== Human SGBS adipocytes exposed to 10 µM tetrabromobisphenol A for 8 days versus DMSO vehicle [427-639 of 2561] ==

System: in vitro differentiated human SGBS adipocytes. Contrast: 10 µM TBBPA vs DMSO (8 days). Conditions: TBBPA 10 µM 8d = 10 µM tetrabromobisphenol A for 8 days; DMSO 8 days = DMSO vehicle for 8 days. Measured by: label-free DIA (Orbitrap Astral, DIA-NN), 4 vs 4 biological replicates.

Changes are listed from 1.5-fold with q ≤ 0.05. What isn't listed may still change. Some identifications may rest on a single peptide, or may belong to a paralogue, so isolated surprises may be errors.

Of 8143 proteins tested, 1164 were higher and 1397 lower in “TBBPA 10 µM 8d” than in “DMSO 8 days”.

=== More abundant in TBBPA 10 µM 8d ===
{"gene": "DYSF", "protein_name": "Dysferlin", "fold": "2.8x"}
{"gene": "SLC7A1", "protein_name": "High affinity cationic amino acid transporter 1", "fold": "2.8x"}
{"gene": "NAV3", "protein_name": "Neuron navigator 3", "fold": "2.8x"}
{"gene": "NCOA7", "protein_name": "Nuclear receptor coactivator 7", "fold": "2.8x"}
{"gene": "ARL4C", "protein_name": "ADP-ribosylation factor-like protein 4C", "fold": "2.8x"}
{"gene": "FGF1", "protein_name": "Fibroblast growth factor 1", "fold": "2.8x"}
{"gene": "TAX1BP1", "protein_name": "Tax1-binding protein 1", "fold": "2.8x"}
{"gene": "RCN3", "protein_name": "Reticulocalbin-3", "fold": "2.8x"}
{"gene": "ANKRD16", "protein_name": "Ankyrin repeat domain-containing protein 16", "fold": "2.8x"}
{"gene": "MAGEH1", "protein_name": "Melanoma-associated antigen H1", "fold": "2.8x"}
{"gene": "EPHA2", "protein_name": "Ephrin type-A receptor 2", "fold": "2.8x"}
{"gene": "SLC27A3", "protein_name": "Long-chain fatty acid transport protein 3", "fold": "2.8x"}
{"gene": "STMN1", "protein_name": "Stathmin", "fold": "2.8x"}
{"gene": "PLP2", "protein_name": "Proteolipid protein 2", "fold": "2.8x"}
{"gene": "MAP1LC3A", "protein_name": "Microtubule-associated protein 1 light chain 3 alpha", "fold": "2.8x"}
{"gene": "NHSL1", "protein_name": "NHS-like protein 1", "fold": "2.8x"}
{"gene": "CRIP1", "protein_name": "Cysteine-rich protein 1", "fold": "2.8x"}
{"gene": "SEC24D", "protein_name": "Protein transport protein Sec24D", "fold": "2.8x"}
{"gene": "VOPP1", "protein_name": "WW domain binding protein VOPP1", "fold": "2.8x"}
{"gene": "NCR3LG1", "protein_name": "Natural cytotoxicity triggering receptor 3 ligand 1", "fold": "2.8x"}
{"gene": "ZMAT3", "protein_name": "Zinc finger matrin-type protein 3", "fold": "2.8x"}
{"gene": "SEC63", "protein_name": "Translocation protein SEC63 homolog", "fold": "2.7x"}
{"gene": "LOX", "protein_name": "Protein-lysine 6-oxidase", "fold": "2.7x"}
{"gene": "ORMDL1", "protein_name": "ORM1-like protein 1", "fold": "2.7x"}
{"gene": "H1-0", "protein_name": "Histone H1.0", "fold": "2.7x"}
{"gene": "PDCD1LG2", "protein_name": "Programmed cell death 1 ligand 2", "fold": "2.7x"}
{"gene": "DAP", "protein_name": "Death-associated protein 1", "fold": "2.7x"}
{"gene": "SLC6A6", "protein_name": "Sodium- and chloride-dependent taurine transporter", "fold": "2.7x"}
{"gene": "TPM4", "protein_name": "Tropomyosin alpha-4 chain", "fold": "2.7x"}
{"gene": "ANG", "protein_name": "Angiogenin", "fold": "2.7x"}
{"gene": "ALDH1A3", "protein_name": "Retinaldehyde dehydrogenase 3", "fold": "2.7x"}
{"gene": "AGA", "protein_name": "N(4)-(beta-N-acetylglucosaminyl)-L-asparaginase", "fold": "2.7x"}
{"gene": "GNL3", "protein_name": "Guanine nucleotide-binding protein-like 3", "fold": "2.7x"}
{"gene": "PHC1", "protein_name": "Polyhomeotic-like protein 1", "fold": "2.7x"}
{"gene": "PSIP1", "protein_name": "PC4 and SFRS1-interacting protein", "fold": "2.7x"}
{"gene": "H1-10", "protein_name": "Histone H1.10", "fold": "2.7x"}
{"gene": "RAB3IP", "protein_name": "Rab-3A-interacting protein", "fold": "2.7x"}
{"gene": "ENPP4", "protein_name": "Bis(5'-adenosyl)-triphosphatase ENPP4", "fold": "2.7x"}
{"gene": "PGRMC1", "protein_name": "Membrane-associated progesterone receptor component 1", "fold": "2.7x"}
{"gene": "TMEM41B", "protein_name": "Transmembrane protein 41B", "fold": "2.7x"}
{"gene": "SLC33A1", "protein_name": "Acetyl-coenzyme A transporter 1", "fold": "2.7x"}
{"gene": "TNFRSF10D", "protein_name": "Tumor necrosis factor receptor superfamily member 10D", "fold": "2.7x"}
{"gene": "KRTCAP2", "protein_name": "Dolichyl-diphosphooligosaccharide--protein glycosyltransferase subunit KCP2", "fold": "2.7x"}
{"gene": "RGS3", "protein_name": "Regulator of G-protein signaling 3", "fold": "2.7x"}
{"gene": "RPAIN", "protein_name": "RPA-interacting protein", "fold": "2.6x"}
{"gene": "TMEM98", "protein_name": "Transmembrane protein 98", "fold": "2.6x"}
{"gene": "CDR2", "protein_name": "Cerebellar degeneration-related protein 2", "fold": "2.6x"}
{"gene": "TMEM167B", "protein_name": "Protein kish-B", "fold": "2.6x"}
{"gene": "STING1", "protein_name": "Stimulator of interferon genes protein", "fold": "2.6x"}
{"gene": "AIFM2", "protein_name": "Ferroptosis suppressor protein 1", "fold": "2.6x"}
{"gene": "ZCCHC8", "protein_name": "Zinc finger CCHC domain-containing protein 8", "fold": "2.6x"}
{"gene": "SSPN", "protein_name": "Sarcospan", "fold": "2.6x"}
{"gene": "NIPSNAP3B", "protein_name": "Protein NipSnap homolog 3B", "fold": "2.6x"}
{"gene": "RAB27A", "protein_name": "Ras-related protein Rab-27A", "fold": "2.6x"}
{"gene": "H2AC11/H2AC18/H2AC12/…", "protein_name": "Histone H2A type 1", "fold": "2.6x"}
{"gene": "SH3RF1", "protein_name": "E3 ubiquitin-protein ligase SH3RF1", "fold": "2.6x"}
{"gene": "C1R", "protein_name": "Complement C1r subcomponent", "fold": "2.6x"}
{"gene": "STT3A", "protein_name": "Dolichyl-diphosphooligosaccharide--protein glycosyltransferase subunit STT3A", "fold": "2.6x"}
{"gene": "UBE2J1", "protein_name": "Ubiquitin-conjugating enzyme E2 J1", "fold": "2.6x"}
{"gene": "PLAU", "protein_name": "Urokinase-type plasminogen activator", "fold": "2.6x"}
{"gene": "TACC1", "protein_name": "Transforming acidic coiled-coil-containing protein 1", "fold": "2.6x"}
{"gene": "LCP1", "protein_name": "Plastin-2", "fold": "2.6x"}
{"gene": "GOLT1B", "protein_name": "Vesicle transport protein GOT1B", "fold": "2.6x"}
{"gene": "PNPLA4", "protein_name": "Patatin-like phospholipase domain-containing protein 4", "fold": "2.6x"}
{"gene": "PYCR1", "protein_name": "Pyrroline-5-carboxylate reductase 1, mitochondrial", "fold": "2.6x"}
{"gene": "CD99", "protein_name": "CD99 antigen", "fold": "2.6x"}
{"gene": "TMEM268", "protein_name": "Transmembrane protein 268", "fold": "2.6x"}
{"gene": "TMEM50A", "protein_name": "Transmembrane protein 50A", "fold": "2.6x"}
{"gene": "TM6SF1", "protein_name": "Transmembrane 6 superfamily member 1", "fold": "2.6x"}
{"gene": "HMGA1", "protein_name": "High mobility group protein HMG-I/HMG-Y", "fold": "2.6x"}
{"gene": "ADAMTSL1", "protein_name": "ADAMTS-like protein 1", "fold": "2.5x"}
{"gene": "CD59", "protein_name": "CD59 glycoprotein", "fold": "2.5x"}
{"gene": "ACE", "protein_name": "Angiotensin-converting enzyme", "fold": "2.5x"}
{"gene": "LSM8", "protein_name": "U6 snRNA-associated Sm-like protein LSm8", "fold": "2.5x"}
{"gene": "EMILIN2", "protein_name": "EMILIN-2", "fold": "2.5x"}
{"gene": "TMF1", "protein_name": "TATA element modulatory factor", "fold": "2.5x"}
{"gene": "FAM3C", "protein_name": "Protein FAM3C", "fold": "2.5x"}
{"gene": "TMOD1", "protein_name": "Tropomodulin-1", "fold": "2.5x"}
{"gene": "SLC1A4", "protein_name": "Neutral amino acid transporter A", "fold": "2.5x"}
{"gene": "DNAJC15", "protein_name": "DnaJ homolog subfamily C member 15", "fold": "2.5x"}
{"gene": "DDX21", "protein_name": "Nucleolar RNA helicase 2", "fold": "2.5x"}
{"gene": "TPM3", "protein_name": "Tropomyosin alpha-3 chain", "fold": "2.5x"}
{"gene": "FAM200C", "protein_name": "Protein FAM200C", "fold": "2.5x"}
{"gene": "LAMTOR1", "protein_name": "Ragulator complex protein LAMTOR1", "fold": "2.5x"}
{"gene": "SVIP", "protein_name": "Small VCP/p97-interacting protein", "fold": "2.5x"}
{"gene": "PLTP", "protein_name": "Phospholipid transfer protein", "fold": "2.5x"}
{"gene": "DHX33", "protein_name": "ATP-dependent RNA helicase DHX33", "fold": "2.5x"}
{"gene": "GFPT1", "protein_name": "Glutamine--fructose-6-phosphate aminotransferase [isomerizing] 1", "fold": "2.5x"}
{"gene": "ITGA2", "protein_name": "Integrin alpha-2", "fold": "2.5x"}
{"gene": "RNF149", "protein_name": "E3 ubiquitin-protein ligase RNF149", "fold": "2.5x"}
{"gene": "DERL1", "protein_name": "Derlin-1", "fold": "2.5x"}
{"gene": "CTSL", "protein_name": "Procathepsin L", "fold": "2.5x"}
{"gene": "BID", "protein_name": "BH3-interacting domain death agonist", "fold": "2.5x"}
{"gene": "ADAMTS15", "protein_name": "A disintegrin and metalloproteinase with thrombospondin motifs 15", "fold": "2.5x"}
{"gene": "SEC11A", "protein_name": "Signal peptidase complex catalytic subunit SEC11A", "fold": "2.5x"}
{"gene": "NAA60", "protein_name": "N-alpha-acetyltransferase 60", "fold": "2.5x"}
{"gene": "PARP12", "protein_name": "Protein mono-ADP-ribosyltransferase PARP12", "fold": "2.5x"}
{"gene": "POSTN", "protein_name": "Periostin", "fold": "2.5x"}
{"gene": "RAB32", "protein_name": "Ras-related protein Rab-32", "fold": "2.5x"}
{"gene": "CD99L2", "protein_name": "CD99 antigen-like protein 2", "fold": "2.5x"}
{"gene": "LYSMD3", "protein_name": "LysM and putative peptidoglycan-binding domain-containing protein 3", "fold": "2.5x"}
{"gene": "MGARP", "protein_name": "Protein MGARP", "fold": "2.4x"}
{"gene": "PRKG1", "protein_name": "cGMP-dependent protein kinase 1", "fold": "2.4x"}
{"gene": "H1-1", "protein_name": "Histone H1.1", "fold": "2.4x"}
{"gene": "SPCS2", "protein_name": "Signal peptidase complex subunit 2", "fold": "2.4x"}
{"gene": "OSBPL6", "protein_name": "Oxysterol-binding protein-related protein 6", "fold": "2.4x"}

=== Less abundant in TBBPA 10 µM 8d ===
{"gene_name": "POMT2", "protein": "Protein O-mannosyl-transferase 2", "fold": "3.3x"}
{"gene_name": "ARRB1", "protein": "Beta-arrestin-1", "fold": "3.3x"}
{"gene_name": "PDE3A", "protein": "cGMP-inhibited 3',5'-cyclic phosphodiesterase 3A", "fold": "3.3x"}
{"gene_name": "GGCX", "protein": "Vitamin K-dependent gamma-carboxylase", "fold": "3.3x"}
{"gene_name": "PCDH18", "protein": "Protocadherin-18", "fold": "3.3x"}
{"gene_name": "STEAP3", "protein": "Metalloreductase STEAP3", "fold": "3.3x"}
{"gene_name": "TXNIP", "protein": "Thioredoxin-interacting protein", "fold": "3.3x"}
{"gene_name": "EI24", "protein": "Etoposide-induced protein 2.4 homolog", "fold": "3.3x"}
{"gene_name": "HAVCR2", "protein": "Hepatitis A virus cellular receptor 2", "fold": "3.3x"}
{"gene_name": "MRPL28", "protein": "Large ribosomal subunit protein bL28m", "fold": "3.3x"}
{"gene_name": "MCM3", "protein": "DNA replication licensing factor MCM3", "fold": "3.3x"}
{"gene_name": "CNTNAP1", "protein": "Contactin-associated protein 1", "fold": "3.3x"}
{"gene_name": "B3GLCT", "protein": "Beta-1,3-glucosyltransferase", "fold": "3.3x"}
{"gene_name": "JPT1", "protein": "Jupiter microtubule associated homolog 1", "fold": "3.3x"}
{"gene_name": "HSPG2", "protein": "Basement membrane-specific heparan sulfate proteoglycan core protein", "fold": "3.3x"}
{"gene_name": "OSBPL11", "protein": "Oxysterol-binding protein-related protein 11", "fold": "3.3x"}
{"gene_name": "P4HA1", "protein": "Prolyl 4-hydroxylase subunit alpha-1", "fold": "3.3x"}
{"gene_name": "PLXND1", "protein": "Plexin-D1", "fold": "3.3x"}
{"gene_name": "MRPL53", "protein": "Large ribosomal subunit protein mL53", "fold": "3.2x"}
{"gene_name": "MRPL37", "protein": "Large ribosomal subunit protein mL37", "fold": "3.2x"}
{"gene_name": "RASSF4", "protein": "Ras association domain-containing protein 4", "fold": "3.2x"}
{"gene_name": "MEGF8", "protein": "Multiple epidermal growth factor-like domains protein 8", "fold": "3.2x"}
{"gene_name": "MRPL19", "protein": "Large ribosomal subunit protein bL19m", "fold": "3.2x"}
{"gene_name": "METTL17", "protein": "Ribosome assembly protein METTL17, mitochondrial", "fold": "3.2x"}
{"gene_name": "KIF21A", "protein": "Kinesin-like protein KIF21A", "fold": "3.2x"}
{"gene_name": "MFSD14A", "protein": "Hippocampus abundant transcript 1 protein", "fold": "3.2x"}
{"gene_name": "SLC25A35", "protein": "Solute carrier family 25 member 35", "fold": "3.2x"}
{"gene_name": "TMT1B", "protein": "Thiol S-methyltransferase TMT1B", "fold": "3.2x"}
{"gene_name": "SPON2", "protein": "Spondin-2", "fold": "3.2x"}
{"gene_name": "MRPL32", "protein": "Large ribosomal subunit protein bL32m", "fold": "3.2x"}
{"gene_name": "NPR1", "protein": "Atrial natriuretic peptide receptor 1", "fold": "3.2x"}
{"gene_name": "MRPL13", "protein": "Large ribosomal subunit protein uL13m", "fold": "3.2x"}
{"gene_name": "RXRA", "protein": "Retinoic acid receptor RXR-alpha", "fold": "3.2x"}
{"gene_name": "SHROOM1", "protein": "Protein Shroom1", "fold": "3.2x"}
{"gene_name": "COL4A1", "protein": "Collagen alpha-1(IV) chain", "fold": "3.2x"}
{"gene_name": "NSUN4", "protein": "5-cytosine rRNA methyltransferase NSUN4", "fold": "3.2x"}
{"gene_name": "CEBPB", "protein": "CCAAT/enhancer-binding protein beta", "fold": "3.2x"}
{"gene_name": "MRPS18A", "protein": "Large ribosomal subunit protein mL66", "fold": "3.2x"}
{"gene_name": "MARCKSL1", "protein": "MARCKS-related protein", "fold": "3.2x"}
{"gene_name": "ELOVL5", "protein": "Very long chain fatty acid elongase 5", "fold": "3.2x"}
{"gene_name": "SMIM26", "protein": "Small integral membrane protein 26", "fold": "3.1x"}
{"gene_name": "PLEKHH3", "protein": "Pleckstrin homology domain-containing family H member 3", "fold": "3.1x"}
{"gene_name": "ABLIM2", "protein": "Actin-binding LIM protein 2", "fold": "3.1x"}
{"gene_name": "CES1", "protein": "Liver carboxylesterase 1", "fold": "3.1x"}
{"gene_name": "ABCA2", "protein": "ATP-binding cassette sub-family A member 2", "fold": "3.1x"}
{"gene_name": "MINPP1", "protein": "Multiple inositol polyphosphate phosphatase 1", "fold": "3.1x"}
{"gene_name": "TSPAN13", "protein": "Tetraspanin-13", "fold": "3.1x"}
{"gene_name": "RSC1A1", "protein": "Regulatory solute carrier protein family 1 member 1", "fold": "3.1x"}
{"gene_name": "PHLDB1", "protein": "Pleckstrin homology-like domain family B member 1", "fold": "3.1x"}
{"gene_name": "FASTKD1", "protein": "FAST kinase domain-containing protein 1, mitochondrial", "fold": "3x"}
{"gene_name": "ERAP1", "protein": "Endoplasmic reticulum aminopeptidase 1", "fold": "3x"}
{"gene_name": "TSPAN31", "protein": "Tetraspanin-31", "fold": "3x"}
{"gene_name": "PEDS1", "protein": "Plasmanylethanolamine desaturase 1", "fold": "3x"}
{"gene_name": "ARHGEF37", "protein": "Rho guanine nucleotide exchange factor 37", "fold": "3x"}
{"gene_name": "MRPL24", "protein": "Large ribosomal subunit protein uL24m", "fold": "3x"}
{"gene_name": "ITPK1", "protein": "Inositol-tetrakisphosphate 1-kinase", "fold": "3x"}
{"gene_name": "PPARG", "protein": "Peroxisome proliferator-activated receptor gamma", "fold": "3x"}
{"gene_name": "CELF2", "protein": "CUGBP Elav-like family member 2", "fold": "3x"}
{"gene_name": "MCRIP2", "protein": "MAPK regulated corepressor interacting protein 2", "fold": "3x"}
{"gene_name": "LRRC8C", "protein": "Volume-regulated anion channel subunit LRRC8C", "fold": "3x"}
{"gene_name": "TCN2", "protein": "Transcobalamin-2", "fold": "3x"}
{"gene_name": "MRPL21", "protein": "Large ribosomal subunit protein bL21m", "fold": "3x"}
{"gene_name": "NEK6", "protein": "Serine/threonine-protein kinase Nek6", "fold": "3x"}
{"gene_name": "ARMC6", "protein": "Armadillo repeat-containing protein 6", "fold": "3x"}
{"gene_name": "PFKFB1", "protein": "6-phosphofructo-2-kinase/fructose-2,6-bisphosphatase 1", "fold": "3x"}
{"gene_name": "MRPL14", "protein": "Large ribosomal subunit protein uL14m", "fold": "3x"}
{"gene_name": "GLT8D1", "protein": "Glycosyltransferase 8 domain-containing protein 1", "fold": "3x"}
{"gene_name": "DDX28", "protein": "Probable ATP-dependent RNA helicase DDX28", "fold": "3x"}
{"gene_name": "SPDL1", "protein": "Protein Spindly", "fold": "2.9x"}
{"gene_name": "SYNC", "protein": "Syncoilin", "fold": "2.9x"}
{"gene_name": "METTL15", "protein": "12S rRNA N(4)-cytidine methyltransferase METTL15", "fold": "2.9x"}
{"gene_name": "EHBP1", "protein": "EH domain-binding protein 1", "fold": "2.9x"}
{"gene_name": "PPP1R12B", "protein": "Protein phosphatase 1 regulatory subunit 12B", "fold": "2.9x"}
{"gene_name": "EOGT", "protein": "EGF domain-specific O-linked N-acetylglucosamine transferase", "fold": "2.9x"}
{"gene_name": "NCOR2", "protein": "Nuclear receptor corepressor 2", "fold": "2.9x"}
{"gene_name": "COL11A1", "protein": "Collagen alpha-1(XI) chain", "fold": "2.9x"}
{"gene_name": "FOXO1", "protein": "Forkhead box protein O1", "fold": "2.9x"}
{"gene_name": "ADAMTS2", "protein": "A disintegrin and metalloproteinase with thrombospondin motifs 2", "fold": "2.9x"}
{"gene_name": "PIK3C2B", "protein": "Phosphatidylinositol 4-phosphate 3-kinase C2 domain-containing subunit beta", "fold": "2.9x"}
{"gene_name": "CERCAM", "protein": "Inactive glycosyltransferase 25 family member 3", "fold": "2.9x"}
{"gene_name": "AAMDC", "protein": "Mth938 domain-containing protein", "fold": "2.9x"}
{"gene_name": "MRPS30", "protein": "Large ribosomal subunit protein mL65", "fold": "2.9x"}
{"gene_name": "ANGEL1", "protein": "Protein angel homolog 1", "fold": "2.9x"}
{"gene_name": "BNIP3L", "protein": "BCL2/adenovirus E1B 19 kDa protein-interacting protein 3-like", "fold": "2.9x"}
{"gene_name": "ERAL1", "protein": "GTPase Era, mitochondrial", "fold": "2.9x"}
{"gene_name": "SLC4A2", "protein": "Anion exchange protein 2", "fold": "2.9x"}
{"gene_name": "CA12", "protein": "Carbonic anhydrase 12", "fold": "2.9x"}
{"gene_name": "KLHL8", "protein": "Kelch-like protein 8", "fold": "2.9x"}
{"gene_name": "GASK1B", "protein": "Golgi-associated kinase 1B", "fold": "2.8x"}
{"gene_name": "MRPL17", "protein": "Large ribosomal subunit protein bL17m", "fold": "2.8x"}
{"gene_name": "SVIL", "protein": "Supervillin", "fold": "2.8x"}
{"gene_name": "STON1", "protein": "Stonin-1", "fold": "2.8x"}
{"gene_name": "SNTA1", "protein": "Alpha-1-syntrophin", "fold": "2.8x"}
{"gene_name": "FDFT1", "protein": "Squalene synthase", "fold": "2.8x"}
{"gene_name": "MRPL23", "protein": "Large ribosomal subunit protein uL23m", "fold": "2.8x"}
{"gene_name": "KLF13", "protein": "Krueppel-like factor 13", "fold": "2.8x"}
{"gene_name": "MRPL9", "protein": "Large ribosomal subunit protein bL9m", "fold": "2.8x"}
{"gene_name": "SUOX", "protein": "Sulfite oxidase, mitochondrial", "fold": "2.8x"}
{"gene_name": "POLK", "protein": "DNA polymerase kappa", "fold": "2.8x"}
{"gene_name": "UCP1", "protein": "Mitochondrial brown fat uncoupling protein 1", "fold": "2.8x"}
{"gene_name": "MIEF1", "protein": "Mitochondrial dynamics protein MIEF1", "fold": "2.8x"}
{"gene_name": "COL5A3", "protein": "Collagen alpha-3(V) chain", "fold": "2.8x"}
{"gene_name": "OMA1", "protein": "Metalloendopeptidase OMA1, mitochondrial", "fold": "2.8x"}
{"gene_name": "NRDC", "protein": "Nardilysin", "fold": "2.8x"}
{"gene_name": "FZD2", "protein": "Frizzled-2", "fold": "2.8x"}
{"gene_name": "MRPL47", "protein": "Large ribosomal subunit protein uL29m", "fold": "2.8x"}
{"gene_name": "PIGX", "protein": "GPI alpha-1,4-mannosyltransferase I, stabilizing subunit", "fold": "2.8x"}